**Saccharomyces cerevisiae Cell division control protein 45 (CDC45)**

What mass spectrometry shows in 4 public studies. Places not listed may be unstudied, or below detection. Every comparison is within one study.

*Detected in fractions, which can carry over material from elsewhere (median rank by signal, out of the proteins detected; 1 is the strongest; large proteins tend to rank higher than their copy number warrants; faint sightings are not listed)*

* cultured cells, chromatin; no. 1300 of 4600 (1 study)

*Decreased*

* nitrogen limitation (C/N 50) vs carbon limitation — Saccharomyces cerevisiae chemostat cultures at dilution rate 0.2 per hour — 1.5x (n=2)

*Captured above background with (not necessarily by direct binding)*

* GFP-Psf2 pull-down vs untagged control, S phase — anti-GFP pull-downs from Saccharomyces cerevisiae cells — quantified only in S phase GFP-Psf2 (n=3)
* GFP-Psf2 pull-down vs untagged control, hydroxyurea-arrested S phase — anti-GFP pull-downs from Saccharomyces cerevisiae cells — 8100x (n=3)
* Mcm4-GFP pull-down vs untagged control, both untreated — GFP-trap pull-downs from Saccharomyces cerevisiae W303 cells — 6.9x (n=4)